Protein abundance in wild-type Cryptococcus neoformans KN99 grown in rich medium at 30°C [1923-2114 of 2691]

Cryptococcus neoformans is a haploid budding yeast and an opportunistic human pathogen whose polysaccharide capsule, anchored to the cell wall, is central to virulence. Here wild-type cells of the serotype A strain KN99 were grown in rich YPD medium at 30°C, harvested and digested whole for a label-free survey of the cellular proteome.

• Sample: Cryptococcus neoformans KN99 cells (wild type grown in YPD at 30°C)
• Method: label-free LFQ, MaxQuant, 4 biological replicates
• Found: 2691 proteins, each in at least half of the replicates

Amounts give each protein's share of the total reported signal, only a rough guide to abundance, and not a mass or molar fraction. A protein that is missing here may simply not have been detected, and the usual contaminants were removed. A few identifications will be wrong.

CNAG_01029 (Impact family protein, variant) [T2BMG0]: 28 ppm; CNAG_01607 (Thioredoxin) [J9VWM2]: 28 ppm; CNAG_05239 (Cytoplasmic protein) [J9VPH7]: 28 ppm; CNAG_01809 (U4/U6 small nuclear ribonucleoprotein PRP3) [J9W1N7]: 28 ppm; CNAG_05267 (NADH dehydrogenase [ubiquinone] iron-sulfur protein 5) [J9VS47]: 28 ppm; CNAG_02161 (Inositol hexakisphosphate and diphosphoinositol-pentakisphosphate kinase) [J9VSQ9]: 28 ppm; CNAG_06533 (ATP-dependent permease) [J9VNI4]: 28 ppm; CNAG_04224 (Carboxy-terminal domain RNA polymerase II polypeptide A small phosphatase, variant) [T2BPF9]: 28 ppm; CNAG_01362 (Cell cycle control protein cwf19) [J9VMV1]: 28 ppm; CNAG_02783 (HIG1 domain-containing protein) [J9VMW4]: 27 ppm; CNAG_06656 (diphthine methyl ester synthase) [J9VRD4]: 27 ppm; CNAG_00508 (Vacuolar protein sorting-associated protein vps17) [J9VJ63]: 27 ppm; CNAG_01629 (Multifunctional methyltransferase subunit TRM112) [J9VYU4]: 27 ppm; CNAG_05194 (Lipoyl synthase, mitochondrial) [J9VPF0]: 27 ppm; CNAG_04913 (Syntaxin 5) [J9VZV8]: 27 ppm; CNAG_02113 (AP complex subunit sigma) [J9VQL0]: 27 ppm; J9VDC2: 27 ppm; CNAG_00490 (Acetyl-CoA acyltransferase) [J9VGX6]: 27 ppm; CNAG_03708 (Signal recognition particle subunit SRP72) [J9VGD8]: 27 ppm; CNAG_03494 (SAP domain-containing protein) [J9VVS5]: 27 ppm; CNAG_01178 (Nuclear envelope-endoplasmic reticulum network protein) [J9VNH7]: 27 ppm; CNAG_01495 (Myo-inositol 2-dehydrogenase) [J9VWA5]: 27 ppm; CNAG_03638 (Heterokaryon incompatibility protein HET-C) [J9VIA8]: 27 ppm; CNAG_03300 (Ribosomal RNA-processing protein 1) [J9VSZ7]: 27 ppm; CNAG_02296 (Ribokinase) [J9VQ51]: 27 ppm; CNAG_02739 (Zn(2)-C6 fungal-type domain-containing protein) [J9VKK5]: 27 ppm; CNAG_02962 (non-specific serine/threonine protein kinase) [J9VPU4]: 27 ppm.
CNAG_06414 (Cytochrome c oxidase-assembly factor COX23, mitochondrial) [J9VW00]: 27 ppm; CNAG_04450 (DNA helicase) [J9VZJ2]: 27 ppm; CNAG_05613 (Uncharacterized protein) [J9VXQ1]: 27 ppm; CNAG_01444 (DNA-directed RNA polymerase II subunit RPB4) [J9VQ08]: 27 ppm; CNAG_02906 (Ubiquitin-conjugating enzyme E2 1) [J9VQ05]: 27 ppm; CNAG_07323 (Splicing factor Cactin) [J9VIA4]: 27 ppm; CNAG_06896 (Cytoplasmic protein) [J9VI82]: 27 ppm; CNAG_01317 (BHLH domain-containing protein) [J9VSX4]: 26 ppm; CNAG_06864 (Uncharacterized protein) [T2BM89]: 26 ppm; CNAG_02453 (Inositol hexakisphosphate-domain-containing protein) [J9VPR8]: 26 ppm; CNAG_03688 (Uncharacterized protein) [J9VGC1]: 26 ppm; CNAG_02717 (Aryl-alcohol dehydrogenase) [J9VHS3]: 26 ppm; CNAG_00589 (5-formyltetrahydrofolate cyclo-ligase) [J9VJD7]: 26 ppm; CNAG_07607 (Chaperone regulator) [J9W1Q2]: 26 ppm; CNAG_00888 (Calcineurin subunit B) [J9VL81]: 26 ppm; CNAG_01012 (Uncharacterized protein) [J9VTT5]: 26 ppm; CNAG_03984 (Rhodanese domain-containing protein) [J9VLM9]: 26 ppm; CNAG_01363 (GPN-loop GTPase) [J9VST0]: 26 ppm; CNAG_05702 (Thioredoxin-like fold domain-containing protein) [J9VWE3]: 26 ppm; CNAG_07887 (WW domain-containing protein) [J9VX35]: 26 ppm; CNAG_04270 (Syntaxin 8) [J9VZ43]: 26 ppm; CNAG_00316 (Inosine triphosphate pyrophosphatase) [J9VGJ7]: 26 ppm; CNAG_01173 (Uncharacterized protein) [J9VKI4]: 26 ppm; CNAG_05789 (Uncharacterized protein) [J9VPC7]: 26 ppm; CNAG_05166 (Helicase SWR1) [J9VLY4]: 26 ppm; CNAG_05309 (Uncharacterized protein) [J9VMB2]: 26 ppm; CNAG_00932 (NAD(P)-binding domain-containing protein) [J9VL37]: 26 ppm.
CNAG_06279 (Transportin-3) [J9VW92]: 25 ppm; CNAG_05893 (Uncharacterized protein) [J9VPM4]: 25 ppm; CNAG_00710 (Glutamine synthetase) [J9VMC2]: 25 ppm; CNAG_06409 (Uncharacterized protein) [J9VVZ6]: 25 ppm; CNAG_03632 (Uncharacterized protein) [J9VN59]: 25 ppm; CNAG_04822 (deoxyhypusine synthase) [J9VT38]: 25 ppm; CNAG_05970 (non-specific serine/threonine protein kinase) [J9VSA2]: 25 ppm; CNAG_01482 (Solute carrier family 25 (Mitochondrial phosphate transporter), member 23/24/25/41) [J9VYG3]: 25 ppm; MDR1 (ABC multidrug transporter MDR1) [J9VF33]: 25 ppm; CNAG_06623 (Inositol oxygenase) [J9VNV8]: 25 ppm; CNAG_06486 (Uncharacterized protein) [J9VW60]: 25 ppm; CNAG_03646 (1-(5-phosphoribosyl)-5-[(5-phosphoribosylamino)methylideneamino] imidazole-4-carboxamide isomerase) [J9VIB7]: 25 ppm; CNAG_04802 (Ribosomal RNA-processing protein 9) [J9VXU3]: 25 ppm; CNAG_04896 (Tyrosine--tRNA ligase) [J9VZX6]: 25 ppm; CNAG_07627 (Structural maintenance of chromosomes protein) [J9VMA0]: 25 ppm; CNAG_05645 (COP9 signalosome complex subunit 3) [J9W026]: 25 ppm; CNAG_05755 (Protein MAK16) [J9VTY7]: 25 ppm; CNAG_02075 (Uncharacterized protein) [J9VSZ9]: 25 ppm; CNAG_04646 (tRNA-splicing endonuclease subunit Sen15 domain-containing protein) [J9VVY5]: 25 ppm; CNAG_00504 (Peptidyl-prolyl cis-trans isomerase) [J9VLR0]: 25 ppm; CNAG_00089 (Exosome complex component RRP4) [J9VFU7]: 25 ppm; CNAG_06813 (Glycosyl transferase CAP10 domain-containing protein) [J9VMI9]: 25 ppm; CNAG_04197 (CMGC/DYRK/YAK protein kinase) [J9VWG7]: 25 ppm; CNAG_04213 (Signal transducer) [J9VU81]: 25 ppm; CNAG_06121 (J domain-containing protein) [T2BNM0]: 25 ppm; CNAG_02222 (Phosphopantothenate-cysteine ligase) [J9VMX0]: 25 ppm; CNAG_01043 (MARVEL domain-containing protein) [J9VR58]: 25 ppm.
CNAG_03854 (Lysine decarboxylase) [J9VNT1]: 25 ppm; CNAG_02700 (C2H2-type domain-containing protein) [T2BLZ3]: 25 ppm; CNAG_02983 (Uncharacterized protein) [J9VM84]: 25 ppm; LSM8 (LSM2-LSM8 complex subunit LSM8) [J9VF25]: 24 ppm; CNAG_01637 (COPII-coated vesicle component Erv46) [J9VTR9]: 24 ppm; CNAG_01754 (Conserved oligomeric Golgi complex subunit 5) [J9VX47]: 24 ppm; CNAG_05390 (Uncharacterized protein) [J9VWG4]: 24 ppm; CNAG_01860 (Ornithine cyclodeaminase) [J9W1T0]: 24 ppm; CNAG_02047 (N-acetyltransferase domain-containing protein) [J9VMR4]: 24 ppm; CNAG_01900 (Nudix hydrolase domain-containing protein) [J9VXG0]: 24 ppm; CNAG_02407 (Phospholipase) [J9VPV7]: 24 ppm; CNAG_05663 (Cell wall integrity protein scw1) [J9W239]: 24 ppm; CNAG_01217 (Protein MPE1) [J9VNE1]: 24 ppm; CNAG_06328 (YCII-related domain-containing protein) [J9VYQ5]: 24 ppm; CNAG_02577 (Ceramide very long chain fatty acid hydroxylase) [J9VQY5]: 24 ppm; CNAG_03485 (Polyamine transporter 1) [J9VYA4]: 24 ppm; CNAG_01569 (Mitochondrial import inner membrane translocase subunit Tim21) [J9VYP4]: 24 ppm; CNAG_05440 (pyridoxal 5'-phosphate synthase) [J9VX84]: 24 ppm; CNAG_01479 (Uncharacterized protein) [J9VW90]: 24 ppm; CNAG_00060 (Chaperone regulator) [J9VDT5]: 24 ppm; CNAG_07348 (Phosphopantothenoylcysteine decarboxylase) [J9VGI2]: 24 ppm; CNAG_06680 (COP9 signalosome complex subunit 6) [J9VW98]: 24 ppm; CNAG_03679 (acylphosphatase) [J9VKP3]: 24 ppm; CNAG_03184 (BUB protein kinase) [J9VSQ2]: 24 ppm; CNAG_05829 (MIF4G domain-containing protein) [J9VPG7]: 24 ppm; CNAG_01220 (Sulfhydryl oxidase) [J9VQR4]: 24 ppm; CNAG_00145 (Actin-2) [J9VDB8]: 24 ppm.
CNAG_06882 (Uncharacterized protein) [J9VL17]: 24 ppm; CNAG_03396 (NAD(+) diphosphatase) [J9VQS5]: 24 ppm; CNAG_03425 (Uncharacterized protein) [J9VVK5]: 24 ppm; CNAG_01381 (Exoribonuclease phosphorolytic domain-containing protein) [J9VKI9]: 24 ppm; CNAG_00690 (protein-histidine N-methyltransferase) [J9VJN0]: 24 ppm; CNAG_04368 (CD2 antigen cytoplasmic tail-binding protein 2) [J9VWV1]: 24 ppm; CNAG_08016 (Cytochrome b5 heme-binding domain-containing protein) [T2BPZ1]: 24 ppm; CNAG_04227 (Uncharacterized protein) [J9VWJ4]: 24 ppm; CNAG_06289 (VWFA domain-containing protein) [J9W0P4]: 24 ppm; CNAG_04785 (Stress-response A/B barrel domain-containing protein) [J9VVL8]: 24 ppm; CNAG_01520 (type I protein arginine methyltransferase) [J9W0Y5]: 24 ppm; CNAG_01587 (RNA polymerase-associated protein LEO1) [J9VTL1]: 24 ppm; CNAG_02232 (RNA polymerase II-associated factor 1) [J9VQ96]: 24 ppm; CNAG_03796 (non-specific serine/threonine protein kinase) [J9VGM9]: 24 ppm; CNAG_03045 (Uncharacterized protein) [J9VPM1]: 23 ppm; CNAG_06794 (Uncharacterized protein) [J9VHZ5]: 23 ppm; CNAG_00496 (Uncharacterized protein) [J9VE87]: 23 ppm; CNAG_05139 (Solute carrier family 35 (UDP-sugar transporter), member A1/2/3) [J9VPA4]: 23 ppm; CNAG_02773 (Exosome complex exonuclease RRP6) [J9VMX2]: 23 ppm; CNAG_02935 (Malonic semialdehyde reductase) [J9VH73]: 23 ppm; CNAG_05485 (tRNA (adenine(58)-N(1))-methyltransferase catalytic subunit TRM61) [J9VWV2]: 23 ppm; CNAG_03818 (Osomolarity two-component system, response regulator SSK1) [J9VL35]: 23 ppm; CNAG_01878 (Myo-inositol 2-dehydrogenase) [J9VZI6]: 23 ppm; CNAG_06734 (DNA-directed RNA polymerases I, II, and III subunit RPABC5) [J9VMZ9]: 23 ppm; CNAG_06155 (Conserved oligomeric Golgi complex subunit 4) [J9VVB9]: 23 ppm; CNAG_07356 (Succinate dehydrogenase, cytochrome b556 subunit) [J9VIT4]: 23 ppm; CNAG_00822 (Ribosome assembly protein SQT1) [J9VFV0]: 23 ppm.
CNAG_02670 (Bud emergence protein 1) [J9VHW7]: 23 ppm; CNAG_07562 (GIT Spa2 homology (SHD) domain-containing protein) [J9VIP7]: 23 ppm; CNAG_03419 (RNA helicase) [J9VQV2]: 23 ppm; CNAG_04044 (U3 small nucleolar RNA-associated protein 6) [J9VLS5]: 23 ppm; CNAG_01817 (Signal recognition particle receptor subunit alpha) [J9VUT9]: 23 ppm; CNAG_02914 (Large ribosomal subunit protein mL49) [J9VHU7]: 23 ppm; CNAG_07667 (non-specific serine/threonine protein kinase) [J9VP30]: 23 ppm; CNAG_01132 (Nucleolar protein 12) [J9VQY7]: 23 ppm; CNAG_01638 (Mitotic spindle assembly checkpoint protein MAD2) [J9VUA1]: 22 ppm; CNAG_04340 (RRM domain-containing protein) [J9VUI3]: 22 ppm; CNAG_06880 (Mitochondrial protein) [J9VNF1]: 22 ppm; CNAG_02875 (Uncharacterized protein) [J9VK50]: 22 ppm; CNAG_04000 (Cytochrome c oxidase assembly protein subunit 11) [J9VP87]: 22 ppm; CNAG_03958 (Uncharacterized protein) [J9VH28]: 22 ppm; CNAG_03151 (COP9 signalosome complex subunit 4) [J9VPJ7]: 22 ppm; CNAG_02201 (WH2 domain-containing protein) [J9VSM1]: 22 ppm; CNAG_06927 (peptidylprolyl isomerase) [J9VNK1]: 22 ppm; CNAG_03343 (Translin) [J9VQM4]: 22 ppm; CNAG_01229 (L-lactate dehydrogenase (cytochrome)) [J9VKD7]: 22 ppm; CNAG_03061 (Multiple drug resistance protein) [J9VM11]: 22 ppm; CNAG_04538 (Ubiquitin-like modifier-activating enzyme ATG7) [J9VS05]: 22 ppm; CNAG_04045 (Uncharacterized protein) [J9VPC8]: 22 ppm; CNAG_03026 (N-acetylglucosaminylphosphatidylinositol deacetylase) [J9VJR0]: 22 ppm; CNAG_03124 (Periodic tryptophan protein 2) [J9VUQ9]: 22 ppm; CNAG_05811 (Ribosomal RNA-processing protein 42) [J9VWP4]: 22 ppm; CNAG_02092 (Protein EFR3) [J9VQN0]: 22 ppm; CNAG_06371 (Guanine deaminase) [J9W0W6]: 22 ppm.
CNAG_04119 (Rho guanyl-nucleotide exchange factor) [J9VTV9]: 22 ppm; CNAG_01282 (GRIP domain-containing protein) [J9VT10]: 22 ppm; CNAG_04128 (GTPase inhibitor) [J9VW59]: 22 ppm; CNAG_03262 (Inositol-1-monophosphatase) [J9VQG3]: 22 ppm; CNAG_00294 (Splicing factor 45) [J9VEJ4]: 22 ppm; CNAG_04175 (Uncharacterized protein) [J9VU44]: 22 ppm; CNAG_00364 (N(6)-L-threonylcarbamoyladenine synthase) [J9VIU8]: 22 ppm; CNAG_04670 (Nucleoporin Nup54 alpha-helical domain-containing protein) [J9VSX6]: 22 ppm; CNAG_03921 (Uncharacterized protein) [J9VJ48]: 22 ppm; CNAG_02536 (Transcription initiation factor TFIID subunit 6) [J9VLD6]: 22 ppm; CNAG_02072 (Uncharacterized protein) [J9VMP0]: 22 ppm; CNAG_06692 (Glucosamine 6-phosphate N-acetyltransferase) [J9VTR0]: 22 ppm; CNAG_01195 (Cation-transporting ATPase) [J9VL38]: 22 ppm; CNAG_06294 (2-oxoadipate dioxygenase/decarboxylase) [J9W0P8]: 22 ppm; CNAG_03337 (Uncharacterized protein) [J9VQ16]: 22 ppm; CNAG_04221 (fructose-2,6-bisphosphate 2-phosphatase) [J9VRT2]: 22 ppm; CNAG_06879 (CBS domain-containing protein) [J9VIV0]: 21 ppm; CNAG_07524 (AMP deaminase) [J9VIF3]: 21 ppm; CNAG_04393 (RNA helicase) [J9VWX3]: 21 ppm; CNAG_07979 (Uncharacterized protein) [T2BNK2]: 21 ppm; CNAG_06238 (Glutathione S-transferase) [J9VYH5]: 21 ppm; CNAG_01033 (Exosome complex component CSL4) [J9VR67]: 21 ppm; CNAG_04734 (Mitochondrial ornithine carrier protein) [J9W0C8]: 21 ppm; CNAG_03609 (Uncharacterized protein) [J9VG66]: 21 ppm; CNAG_00752 (Transducin family protein) [J9VEZ6]: 21 ppm; CNAG_00906 (Nucleolar pre-ribosomal-associated protein 1, variant) [T2BMI4]: 21 ppm; CNAG_02067 (GDT1 family protein) [J9VMP4]: 21 ppm.
CNAG_03038 (CTLH domain-containing protein) [J9VJQ0]: 21 ppm; CNAG_01172 (Right handed beta helix domain-containing protein) [J9VL58]: 21 ppm; CNAG_06068 (Chromatin structure-remodeling complex subunit RSC1/2) [J9VUZ1]: 21 ppm.